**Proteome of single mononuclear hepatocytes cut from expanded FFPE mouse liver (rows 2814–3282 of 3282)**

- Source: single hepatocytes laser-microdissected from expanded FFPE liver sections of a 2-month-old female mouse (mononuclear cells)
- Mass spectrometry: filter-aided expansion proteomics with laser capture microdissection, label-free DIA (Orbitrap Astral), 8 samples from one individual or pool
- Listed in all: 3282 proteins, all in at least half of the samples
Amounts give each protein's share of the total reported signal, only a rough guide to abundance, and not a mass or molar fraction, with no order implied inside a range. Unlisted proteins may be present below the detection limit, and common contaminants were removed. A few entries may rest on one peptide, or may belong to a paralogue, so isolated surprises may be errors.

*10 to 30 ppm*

| symbol | protein |
| --- | --- |
| Abcb6 | ATP-binding cassette sub-family B member 6 |
| Abcg8 | ATP-binding cassette sub-family G member 8 |
| Acot4 | Peroxisomal succinyl-coenzyme A thioesterase |
| Acp5 | Tartrate-resistant acid phosphatase type 5 |
| Adck5 | Uncharacterized aarF domain-containing protein kinase 5 |
| Adpgk | ADP-dependent glucokinase |
| Afg1l | AFG1-like ATPase |
| Agfg1 | Arf-GAP domain and FG repeat-containing protein 1 |
| Agfg2 | Arf-GAP domain and FG repeat-containing protein 2 |
| Aip | AH receptor-interacting protein |
| Akap8 | A-kinase anchor protein 8 |
| Aldh18a1 | Delta-1-pyrroline-5-carboxylate synthase |
| Alg9 | Alpha-1,2-mannosyltransferase ALG9 |
| Alkbh5 | RNA demethylase ALKBH5 |
| Appl1 | DCC-interacting protein 13-alpha |
| Arhgef10l | Rho guanine nucleotide exchange factor 10-like protein |
| Arhgef12 | Rho guanine nucleotide exchange factor 12 |
| Arl5a | ADP-ribosylation factor-like protein 5A |
| Arpp19/Ensa | cAMP-regulated phosphoprotein 19 |
| Ate1 | Arginyl-tRNA--protein transferase 1 |
| Atf1/Creb1 | Cyclic AMP-dependent transcription factor ATF-1 |
| Atg5 | Autophagy protein 5 |
| Atpaf2 | ATP synthase mitochondrial F1 complex assembly factor 2 |
| Azgp1 | Zinc-alpha-2-glycoprotein |
| Bax | Apoptosis regulator BAX |
| Bfar | Bifunctional apoptosis regulator |
| Bnip3l | BCL2/adenovirus E1B 19 kDa protein-interacting protein 3-like |
| Bud31 | Protein BUD31 homolog |
| Bysl | Bystin |
| Bzw2 | eIF5-mimic protein 1 |
| C1ra | Complement C1r-A subcomponent |
| C5 | Complement C5 |
| Camk2g | Calcium/calmodulin-dependent protein kinase type II subunit gamma |
| Capg | Macrophage-capping protein |
| Cdk5 | Cyclin-dependent kinase 5 |
| Chac2 | Putative glutathione-specific gamma-glutamylcyclotransferase 2 |
| Cherp | Calcium homeostasis endoplasmic reticulum protein |
| Chm | Rab proteins geranylgeranyltransferase component A 1 |
| Chuk | Inhibitor of nuclear factor kappa-B kinase subunit alpha |
| Ckap5 | Cytoskeleton-associated protein 5 |
| Ckb | Creatine kinase B-type |
| Clcc1 | Chloride channel CLIC-like protein 1 |
| Clec4f | C-type lectin domain family 4 member F |
| Cnpy3 | Protein canopy homolog 3 |
| Coa6 | Cytochrome c oxidase assembly factor 6 homolog |
| Cog6 | Conserved oligomeric Golgi complex subunit 6 |
| Commd1 | COMM domain-containing protein 1 |
| Commd7 | COMM domain-containing protein 7 |
| Cotl1 | Coactosin-like protein |
| Cpb2 | Carboxypeptidase B2 |
| Crk | Adapter molecule crk |
| Cryzl1 | Quinone oxidoreductase-like protein 1 |
| Ctsc | Dipeptidyl peptidase 1 |
| Cwf19l1 | CWF19-like protein 1 |
| Cyp20a1 | Cytochrome P450 20A1 |
| Ddx47 | Probable ATP-dependent RNA helicase DDX47 |
| Ddx56 | Probable ATP-dependent RNA helicase DDX56 |
| Dgat2 | Diacylglycerol O-acyltransferase 2 |
| Dis3l2 | DIS3-like exonuclease 2 |
| Dnajb1 | DnaJ homolog subfamily B member 1 |
| Dnajc5 | DnaJ homolog subfamily C member 5 |
| Dym | Dymeclin |
| Dync1li2 | Cytoplasmic dynein 1 light intermediate chain 2 |
| Edc4 | Enhancer of mRNA-decapping protein 4 |
| Ehd4 | EH domain-containing protein 4 |
| Elovl1 | Very long chain fatty acid elongase 1 |
| Elp2 | Elongator complex protein 2 |
| Emd | Emerin |
| Engase | Cytosolic endo-beta-N-acetylglucosaminidase |
| Eny2 | Transcription and mRNA export factor ENY2 |
| Epm2aip1 | EPM2A-interacting protein 1 |
| Epn3 | Epsin-3 |
| Ermp1 | Endoplasmic reticulum metallopeptidase 1 |
| Exoc2 | Exocyst complex component 2 |
| Exoc7 | Exocyst complex component 7 |
| Exosc10 | Exosome complex component 10 |
| Exosc8 | Exosome complex component RRP43 |
| Ezr | Ezrin |
| F5 | Coagulation factor V |
| Fam114a1 | Protein Noxp20 |
| Fam25a | Protein FAM25A |
| Farp2 | FERM, ARHGEF and pleckstrin domain-containing protein 2 |
| Fcgrt | IgG receptor FcRn large subunit p51 |
| Fetub | Fetuin-B |
| Fhip1a | FHF complex subunit HOOK-interacting protein 1A |
| Fip1l1 | Pre-mRNA 3'-end-processing factor FIP1 |
| Flot1 | Flotillin-1 |
| Flot2 | Flotillin-2 |
| Fyco1 | FYVE and coiled-coil domain-containing protein 1 |
| Gba2 | Non-lysosomal glucosylceramidase |
| Gemin5 | Gem-associated protein 5 |
| Gigyf2 | GRB10-interacting GYF protein 2 |
| Glb1 | Beta-galactosidase |
| Gltpd2 | Glycolipid transfer protein domain-containing protein 2 |
| Gnpda1 | Glucosamine-6-phosphate deaminase 1 |
| Gosr2 | Golgi SNAP receptor complex member 2 |
| Grsf1 | G-rich sequence factor 1 |
| Gsk3a | Glycogen synthase kinase-3 alpha |
| Gtf2f2 | General transcription factor IIF subunit 2 |
| Gtpbp1 | GTP-binding protein 1 |
| H2ac20/Hist2h2aa1 | Histone H2A type 2-C |
| Hars2 | Histidine--tRNA ligase, mitochondrial |
| Hdac10 | Polyamine deacetylase HDAC10 |
| Hdac2 | Histone deacetylase 2 |
| Hdac6 | Protein deacetylase HDAC6 |
| Hgs | Hepatocyte growth factor-regulated tyrosine kinase substrate |
| Hmbs | Porphobilinogen deaminase |
| Hmgb3 | High mobility group protein B3 |
| Hnf1a | Hepatocyte nuclear factor 1-alpha |
| Hnrnpa0 | Heterogeneous nuclear ribonucleoprotein A0 |
| Hspb1 | Heat shock protein beta-1 |
| Hydin | Hydrocephalus-inducing protein |
| Iba57 | Iron-sulfur cluster assembly factor IBA57, mitochondrial |
| Ier3ip1 | Immediate early response 3-interacting protein 1 |
| Igkc | Immunoglobulin kappa constant |
| Insr | Insulin receptor |
| Ints11 | Integrator complex subunit 11 |
| Irgq | Immunity-related GTPase family Q protein |
| Itih4 | Inter alpha-trypsin inhibitor, heavy chain 4 |
| Itpr1 | Inositol 1,4,5-trisphosphate-gated calcium channel ITPR1 |
| Jpt2 | Jupiter microtubule associated homolog 2 |
| Kdsr | 3-ketodihydrosphingosine reductase |
| Kif13a | Kinesin-like protein KIF13A |
| Kif1c | Kinesin-like protein KIF1C |
| Kpna6 | Importin subunit alpha-7 |
| Ktn1 | Kinectin |
| Lias | Lipoyl synthase, mitochondrial |
| Lin7a | Protein lin-7 homolog A |
| Lman2l | VIP36-like protein |
| Lnpk | Endoplasmic reticulum junction formation protein lunapark |
| Lrrfip2 | Leucine-rich repeat flightless-interacting protein 2 |
| Lsg1 | Large subunit GTPase 1 homolog |
| M6pr | Cation-dependent mannose-6-phosphate receptor |
| Macf1 | Microtubule-actin cross-linking factor 1, isoforms 1/2/3/4 |
| Mapkapk2 | MAP kinase-activated protein kinase 2 |
| Mepce | 7SK snRNA methylphosphate capping enzyme |
| Mfap1a/Mfap1b | Microfibrillar-associated protein 1A |
| Mfn1 | Mitofusin-1 |
| Mgat2 | Alpha-1,6-mannosyl-glycoprotein 2-beta-N-acetylglucosaminyltransferase |
| Mix23 | Protein MIX23 |
| Mob2 | MOB kinase activator 2 |
| Mob3b | MOB kinase activator 3B |
| Mpc1 | Mitochondrial pyruvate carrier 1 |
| Mpv17 | Mitochondrial inner membrane protein Mpv17 |
| Mrpl40 | Large ribosomal subunit protein mL40 |
| Mrpl43 | Large ribosomal subunit protein mL43 |
| Mrpl49 | Large ribosomal subunit protein mL49 |
| Mrpl50 | Large ribosomal subunit protein mL50 |
| Mrps31 | Small ribosomal subunit protein mS31 |
| Mrps35 | Small ribosomal subunit protein mS35 |
| Mrrf | Ribosome-recycling factor, mitochondrial |
| mt-Co3 | Cytochrome c oxidase subunit 3 |
| Mtor | Serine/threonine-protein kinase mTOR |
| Myadm | Myeloid-associated differentiation marker |
| Myef2 | Myelin expression factor 2 |
| Myo1d | Unconventional myosin-Id |
| Myo5a | Unconventional myosin-Va |
| Myzap | Myocardial zonula adherens protein |
| Naa10 | N-alpha-acetyltransferase 10 |
| Naa30 | N-alpha-acetyltransferase 30 |
| Ncln | BOS complex subunit NCLN |
| Ndufaf6 | NADH dehydrogenase (ubiquinone) complex I, assembly factor 6 |
| Nek9 | Serine/threonine-protein kinase Nek9 |
| Noc4l | Nucleolar complex protein 4 homolog |
| Nrm | Nurim |
| Nt5c2 | Cytosolic purine 5'-nucleotidase |
| Nt5c3a | Cytosolic 5'-nucleotidase 3A |
| Ntf3 | Neurotrophin-3 |
| Nubp2 | Cytosolic Fe-S cluster assembly factor NUBP2 |
| Nudt14 | Uridine diphosphate glucose pyrophosphatase NUDT14 |
| Nudt16 | U8 snoRNA-decapping enzyme |
| Nup160 | Nuclear pore complex protein Nup160 |
| Nup35 | Nucleoporin NUP35 |
| Nup37 | Nucleoporin Nup37 |
| Nup50 | Nuclear pore complex protein Nup50 |
| Nup54 | Nuclear pore complex protein Nup54 |
| Nup58 | Nucleoporin p58/p45 |
| Oasl1 | 2'-5'-oligoadenylate synthase-like protein 1 |
| Otud4 | OTU domain-containing protein 4 |
| Otud6b | Deubiquitinase OTUD6B |
| P01756 | Ig heavy chain V region MOPC 104E |
| Pafah1b3 | Platelet-activating factor acetylhydrolase IB subunit alpha1 |
| Parn | Poly(A)-specific ribonuclease PARN |
| Pcna | Proliferating cell nuclear antigen |
| Pde12 | 2',5'-phosphodiesterase 12 |
| Pelp1 | Proline-, glutamic acid- and leucine-rich protein 1 |
| Pgap1 | GPI inositol-deacylase |
| Pgghg | Protein-glucosylgalactosylhydroxylysine glucosidase |
| Phgdh | D-3-phosphoglycerate dehydrogenase |
| Pin4 | Peptidyl-prolyl cis-trans isomerase NIMA-interacting 4 |
| Plpp3 | Phospholipid phosphatase 3 |
| Plxnb2 | Plexin-B2 |
| Poldip3 | Polymerase delta-interacting protein 3 |
| Polr1c | DNA-directed RNA polymerases I and III subunit RPAC1 |
| Polr2g | DNA-directed RNA polymerase II subunit RPB7 |
| Ppig | Peptidyl-prolyl cis-trans isomerase G |
| Ppil2 | RING-type E3 ubiquitin-protein ligase PPIL2 |
| Ppp1cc | Serine/threonine-protein phosphatase PP1-gamma catalytic subunit |
| Ppp1r21 | Protein phosphatase 1 regulatory subunit 21 |
| Ppp2r5c | Serine/threonine-protein phosphatase 2A 56 kDa regulatory subunit gamma isoform |
| Ppp6r1 | Serine/threonine-protein phosphatase 6 regulatory subunit 1 |
| Prkaca | cAMP-dependent protein kinase catalytic subunit alpha |
| Prox1 | Prospero homeobox protein 1 |
| Prpf4 | U4/U6 small nuclear ribonucleoprotein Prp4 |
| Psmg1 | Proteasome assembly chaperone 1 |
| Ptdss1 | Phosphatidylserine synthase 1 |
| Pten | Phosphatidylinositol 3,4,5-trisphosphate 3-phosphatase and dual-specificity protein phosphatase PTEN |
| Ptprd | Receptor-type tyrosine-protein phosphatase delta |
| Pus1 | Pseudouridylate synthase 1 homolog |
| Rab1b | Ras-related protein Rab-1B |
| Rab3gap1 | Rab3 GTPase-activating protein catalytic subunit |
| Rad21 | Double-strand-break repair protein rad21 homolog |
| Rapgef4 | Rap guanine nucleotide exchange factor 4 |
| Rarres2 | Retinoic acid receptor responder protein 2 |
| Raver1 | Ribonucleoprotein PTB-binding 1 |
| Rbm12 | RNA-binding protein 12 |
| Rbm27 | RNA-binding protein 27 |
| Rbm42 | RNA-binding protein 42 |
| Rdh13 | Retinol dehydrogenase 13 |
| Relch | RAB11-binding protein RELCH |
| Rilp | Rab-interacting lysosomal protein |
| Rnf20 | E3 ubiquitin-protein ligase BRE1A |
| Rnf213 | E3 ubiquitin-protein ligase RNF213 |
| Rpa1 | Replication protein A 70 kDa DNA-binding subunit |
| Rpf2 | Ribosome production factor 2 homolog |
| Rps6ka3 | Ribosomal protein S6 kinase alpha-3 |
| Rrp9 | U3 small nucleolar RNA-interacting protein 2 |
| Rufy1 | RUN and FYVE domain-containing protein 1 |
| Sc5d | Lathosterol oxidase |
| Scaf4 | SR-related and CTD-associated factor 4 |
| Selenof | Selenoprotein F |
| Serpina1f | Alpha-1-antitrypsin 1-6 |
| Siae | Sialate O-acetylesterase |
| Sigmar1 | Sigma non-opioid intracellular receptor 1 |
| Slc25a17 | Peroxisomal membrane protein PMP34 |
| Slc7a6os | Probable RNA polymerase II nuclear localization protein SLC7A6OS |
| Slco2a1 | Solute carrier organic anion transporter family member 2A1 |
| Smarce1 | SWI/SNF-related matrix-associated actin-dependent regulator of chromatin subfamily E member 1 |
| Smpd3 | Sphingomyelin phosphodiesterase 3 |
| Smpd4 | Sphingomyelin phosphodiesterase 4 |
| Smyd5 | Protein-lysine N-trimethyltransferase SMYD5 |
| Snrpa | U1 small nuclear ribonucleoprotein A |
| Snrpf | Small nuclear ribonucleoprotein F |
| Snx7 | Sorting nexin-7 |
| Spcs1 | Signal peptidase complex subunit 1 |
| Spryd7 | SPRY domain-containing protein 7 |
| Srrm1 | Serine/arginine repetitive matrix protein 1 |
| Stag2 | Cohesin subunit SA-2 |
| Steap3 | Metalloreductase STEAP3 |
| Stom | Stomatin |
| Stxbp3 | Syntaxin-binding protein 3 |
| Sympk | Symplekin |
| Tap1 | Antigen peptide transporter 1 |
| Tap2 | Antigen peptide transporter 2 |
| Tbc1d9b | TBC1 domain family member 9B |
| Tbcd | Tubulin-specific chaperone D |
| Tcea3 | Transcription elongation factor A protein 3 |
| Thoc1 | THO complex subunit 1 |
| Tiprl | TIP41-like protein |
| Tjp3 | Tight junction protein ZO-3 |
| Tlcd4 | TLC domain-containing protein 4 |
| Tmed2 | Transmembrane emp24 domain-containing protein 2 |
| Tmem38b | Trimeric intracellular cation channel type B |
| Tmem70 | Transmembrane protein 70, mitochondrial |
| Tnpo2 | Transportin-2 |
| Tns1 | Tensin-1 |
| Toe1 | Target of EGR1 protein 1 |
| Tollip | Toll-interacting protein |
| Tom1 | Target of Myb1 membrane trafficking protein |
| Tomm34 | Mitochondrial import receptor subunit TOM34 |
| Tpd52 | Tumor protein D52 |
| Tradd | Tumor necrosis factor receptor type 1-associated DEATH domain protein |
| Trappc12 | Trafficking protein particle complex subunit 12 |
| Trip12 | E3 ubiquitin-protein ligase TRIP12 |
| Trmu | Mitochondrial tRNA-specific 2-thiouridylase 1 |
| Tspo | Translocator protein |
| Txlna | Alpha-taxilin |
| Ube2h | Ubiquitin-conjugating enzyme E2 H |
| Ube3c | Ubiquitin-protein ligase E3C |
| Ubl4a | Ubiquitin-like protein 4A |
| Usp15 | Ubiquitin carboxyl-terminal hydrolase 15 |
| Utp18 | U3 small nucleolar RNA-associated protein 18 homolog |
| Vac14 | Protein VAC14 homolog |
| Vamp8 | Vesicle-associated membrane protein 8 |
| Vcpip1 | Deubiquitinating protein VCPIP1 |
| Vps4a | Vacuolar protein sorting-associated protein 4A |
| Vps51 | Vacuolar protein sorting-associated protein 51 homolog |
| Wbp11 | WW domain-binding protein 11 |
| Wdr11 | WD repeat-containing protein 11 |
| Wdr26 | WD repeat-containing protein 26 |
| Xrn1 | 5'-3' exoribonuclease 1 |
| Yes1 | Tyrosine-protein kinase Yes |
| Yif1b | Protein YIF1B |
| Yipf5 | Protein YIPF5 |
| Yme1l1 | ATP-dependent zinc metalloprotease YME1L1 |
| Yod1 | Ubiquitin thioesterase OTU1 |
| Zbtb20 | Zinc finger and BTB domain-containing protein 20 |
| Zc3h11a | Zinc finger CCCH domain-containing protein 11A |
| Zhx3 | Zinc fingers and homeoboxes protein 3 |
| Znf598 | E3 ubiquitin-protein ligase ZNF598 |
| Znf638 | Zinc finger protein 638 |
| Znfx1 | NFX1-type zinc finger-containing protein 1 |
| Zzef1 | Zinc finger ZZ-type and EF-hand domain-containing protein 1 |

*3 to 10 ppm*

| gene name | description |
| --- | --- |
| Abca8b | ABC-type organic anion transporter ABCA8B |
| Acot11 | Acyl-coenzyme A thioesterase 11 |
| Ahsg | Alpha-2-HS-glycoprotein |
| Alg11 | GDP-Man:Man(3)GlcNAc(2)-PP-Dol alpha-1,2-mannosyltransferase |
| Ankrd28 | Serine/threonine-protein phosphatase 6 regulatory ankyrin repeat subunit A |
| Ano10 | Anoctamin-10 |
| Arhgef1 | Rho guanine nucleotide exchange factor 1 |
| Atp1b3 | Sodium/potassium-transporting ATPase subunit beta-3 |
| Atp2b1 | Plasma membrane calcium-transporting ATPase 1 |
| Atxn10 | Ataxin-10 |
| B4galt5 | Beta-1,4-galactosyltransferase 5 |
| B4gat1 | Beta-1,4-glucuronyltransferase 1 |
| Bnip3 | BCL2/adenovirus E1B 19 kDa protein-interacting protein 3 |
| Bop1 | Ribosome biogenesis protein BOP1 |
| Brd3 | Bromodomain-containing protein 3 |
| Cask | Peripheral plasma membrane protein CASK |
| Ccdc25 | Coiled-coil domain-containing protein 25 |
| Cdk7 | Cyclin-dependent kinase 7 |
| Clns1a | Methylosome subunit pICln |
| Cnot2 | CCR4-NOT transcription complex subunit 2 |
| Cnp | 2',3'-cyclic-nucleotide 3'-phosphodiesterase |
| Col4a1 | Collagen alpha-1(IV) chain |
| Cwc15 | Spliceosome-associated protein CWC15 homolog |
| Cyp39a1 | 24-hydroxycholesterol 7-alpha-hydroxylase |
| Dennd5b | DENN domain-containing protein 5B |
| Dhodh | Dihydroorotate dehydrogenase (quinone), mitochondrial |
| Diaph2 | Protein diaphanous homolog 2 |
| Dmd | Dystrophin |
| Dnajb2 | DnaJ homolog subfamily B member 2 |
| Dnm3 | Dynamin-3 |
| Dpagt1 | UDP-N-acetylglucosamine--dolichyl-phosphate N-acetylglucosaminephosphotransferase |
| Eif2b2 | Translation initiation factor eIF2B subunit beta |
| Enpp7/Enpp4 | Ectonucleotide pyrophosphatase/phosphodiesterase family member 7 |
| Eps15l1 | Epidermal growth factor receptor substrate 15-like 1 |
| Ergic3 | Endoplasmic reticulum-Golgi intermediate compartment protein 3 |
| Esrrb | Steroid hormone receptor ERR2 |
| Exoc4 | Exocyst complex component 4 |
| Exosc2 | Exosome complex component RRP4 |
| Exosc5 | Exosome complex component RRP46 |
| Exosc6 | Exosome complex component MTR3 |
| Fam98a | Protein FAM98A |
| Farp1 | FERM, ARHGEF and pleckstrin domain-containing protein 1 |
| Fkbp8 | Peptidyl-prolyl cis-trans isomerase FKBP8 |
| Galns | N-acetylgalactosamine-6-sulfatase |
| Gatad2b | Transcriptional repressor p66-beta |
| Gjb2 | Gap junction beta-2 protein |
| Gnai3 | Guanine nucleotide-binding protein G(i) subunit alpha-3 |
| Gng12 | Guanine nucleotide-binding protein G(I)/G(S)/G(O) subunit gamma-12 |
| Gnl3 | Guanine nucleotide-binding protein-like 3 |
| Golga5 | Golgin subfamily A member 5 |
| Golim4 | Golgi integral membrane protein 4 |
| Golt1a | Vesicle transport protein GOT1A |
| Gpaa1 | GPI-anchor transamidase component GPAA1 |
| Gpat4 | Glycerol-3-phosphate acyltransferase 4 |
| Gpkow | G-patch domain and KOW motifs-containing protein |
| Gtf2b | Transcription initiation factor IIB |
| Herc6 | E3 ISG15--protein ligase Herc6 |
| Hexa | Beta-hexosaminidase subunit alpha |
| Igfbp3 | Insulin-like growth factor-binding protein 3 |
| Ikbkb | Inhibitor of nuclear factor kappa-B kinase subunit beta |
| Inf2 | Inverted formin-2 |
| Inpp5f | Phosphatidylinositide phosphatase SAC2 |
| Ints1 | Integrator complex subunit 1 |
| IntS13 | Integrator complex subunit 13 |
| Ints9 | Integrator complex subunit 9 |
| Iqgap1 | Ras GTPase-activating-like protein IQGAP1 |
| Itm2b | Integral membrane protein 2B |
| Lamtor1 | Ragulator complex protein LAMTOR1 |
| Lancl2 | LanC-like protein 2 |
| Ldhb | L-lactate dehydrogenase B chain |
| Ldlrap1 | Low density lipoprotein receptor adapter protein 1 |
| Lgals1 | Galectin-1 |
| Manba | Beta-mannosidase |
| Mcfd2 | Multiple coagulation factor deficiency protein 2 homolog |
| Mib1 | E3 ubiquitin-protein ligase MIB1 |
| Mpdz | Multiple PDZ domain protein |
| Mpp1 | 55 kDa erythrocyte membrane protein |
| Mrpl23 | Large ribosomal subunit protein uL23m |
| Naa25 | N-alpha-acetyltransferase 25, NatB auxiliary subunit |
| Napg | Gamma-soluble NSF attachment protein |
| Nars2 | Asparaginyl-tRNA synthetase |
| Nelfb | Negative elongation factor B |
| Ngef | Ephexin-1 |
| Noc2l | Nucleolar complex protein 2 homolog |
| Nt5dc1 | 5'-nucleotidase domain-containing protein 1 |
| Nubpl | Iron-sulfur cluster transfer protein NUBPL |
| Nucb2 | Nucleobindin-2 |
| Nudt9 | ADP-ribose pyrophosphatase, mitochondrial |
| Nufip2 | FMR1-interacting protein NUFIP2 |
| Nup188 | Nucleoporin NUP188 |
| Nup43 | Nucleoporin Nup43 |
| Pard3 | Partitioning defective 3 homolog |
| Pcf11 | Pre-mRNA cleavage complex 2 protein Pcf11 |
| Pdcd11 | Protein RRP5 homolog |
| Pes1 | Pescadillo homolog |
| Pgm2 | Phosphopentomutase |
| Pnkd | Probable thioesterase PNKD |
| Praf2 | PRA1 family protein 2 |
| Prp4k | Serine/threonine-protein kinase PRP4 homolog |
| Prrc2a | Protein PRRC2A |
| Ptpn1 | Tyrosine-protein phosphatase non-receptor type 1 |
| Pum2/Pum1 | Pumilio homolog 2 |
| Qrich1 | Transcriptional regulator QRICH1 |
| Rab3gap2 | Rab3 GTPase-activating protein non-catalytic subunit |
| Raf1 | RAF proto-oncogene serine/threonine-protein kinase |
| Rbm12b2/Rbm12b1 | RNA-binding protein 12B-B |
| Rbm22 | Pre-mRNA-splicing factor RBM22 |
| Retreg2 | Reticulophagy regulator 2 |
| Retreg3 | Reticulophagy regulator 3 |
| Ric8a | Chaperone Ric-8A |
| Rsl24d1 | Probable ribosome biogenesis protein RLP24 |
| RtcA | RNA 3'-terminal phosphate cyclase |
| Saraf | Store-operated calcium entry-associated regulatory factor |
| Scamp4 | Secretory carrier-associated membrane protein 4 |
| Scfd2 | Sec1 family domain-containing protein 2 |
| Sh3glb1 | Endophilin-B1 |
| Sh3glb2 | Endophilin-B2 |
| Shoc2 | Leucine-rich repeat protein SHOC-2 |
| Shprh | E3 ubiquitin-protein ligase SHPRH |
| Slc25a51 | Mitochondrial nicotinamide adenine dinucleotide transporter SLC25A51 |
| Slc2a1 | Solute carrier family 2, facilitated glucose transporter member 1 |
| Slc4a4 | Electrogenic sodium bicarbonate cotransporter 1 |
| Slc7a2 | Cationic amino acid transporter 2 |
| Snta1 | Alpha-1-syntrophin |
| Sntb2 | Beta-2-syntrophin |
| Snx27 | Sorting nexin-27 |
| Ssu72 | RNA polymerase II subunit A C-terminal domain phosphatase SSU72 |
| Stap2 | Signal-transducing adaptor protein 2 |
| Stat6 | Signal transducer and transcription activator 6 |
| Stk24 | Serine/threonine-protein kinase 24 |
| Strn3 | Striatin-3 |
| Stx18 | Syntaxin-18 |
| Supt6h | Transcription elongation factor SPT6 |
| Syap1 | Synapse-associated protein 1 |
| Tbl3 | Transducin beta-like protein 3 |
| Tbp | TATA-box-binding protein |
| Tefm | Transcription elongation factor, mitochondrial |
| Tfrc | Transferrin receptor protein 1 |
| Thumpd3 | tRNA (guanine(6)-N(2))-methyltransferase THUMP3 |
| Tinagl1 | Tubulointerstitial nephritis antigen-like |
| Tlcd1 | TLC domain-containing protein 1 |
| Tmem14c | Transmembrane protein 14C |
| Tmem165 | Putative divalent cation/proton antiporter TMEM165 |
| Tp53rkb | EKC/KEOPS complex subunit Tp53rkb |
| Trappc11 | Trafficking protein particle complex subunit 11 |
| Trip4 | Activating signal cointegrator 1 |
| Trmt2a | tRNA (uracil-5-)-methyltransferase homolog A |
| Tsfm | Elongation factor Ts, mitochondrial |
| Txlng | Gamma-taxilin |
| Uba7 | Ubiquitin-like modifier-activating enzyme 7 |
| Ube2e1/Ube2e3/Ube2e2 | Ubiquitin-conjugating enzyme E2 E1 |
| Washc4 | WASH complex subunit 4 |
| Wipi2 | WD repeat domain phosphoinositide-interacting protein 2 |
| Xpo5 | Exportin-5 |
| Xrcc1 | DNA repair protein XRCC1 |
| Ythdc1 | YTH domain-containing protein 1 |
| Zfand2b | AN1-type zinc finger protein 2B |
| Zfand6 | AN1-type zinc finger protein 6 |
| Zhx2 | Zinc fingers and homeoboxes protein 2 |
| Zmynd11 | Zinc finger MYND domain-containing protein 11 |
| Zw10 | Centromere/kinetochore protein zw10 homolog |
| Zyx | Zyxin |

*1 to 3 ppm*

| gene | protein name |
| --- | --- |
| Acp2 | Lysosomal acid phosphatase |
| Parp14 | Protein mono-ADP-ribosyltransferase PARP14 |
| Ppan | Suppressor of SWI4 1 homolog |
| Wapl | Wings apart-like protein homolog |